**XP_418430.2 – protein NDRG1 isoform X2 in Gallus gallus**

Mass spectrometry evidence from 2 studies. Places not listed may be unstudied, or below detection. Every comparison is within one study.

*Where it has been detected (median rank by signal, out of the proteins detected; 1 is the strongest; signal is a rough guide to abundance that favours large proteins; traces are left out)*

* upper beak epithelium  rank 430 of 1500 (1 study)
* DF-1 cells  rank 690 of 2800 (1 study)
* DF-1 cells (Gallus gallus with Infectious bursal disease virus)  rank 740 of 2900 (1 study)
* egg tooth  rank 720 of 1400 (1 study)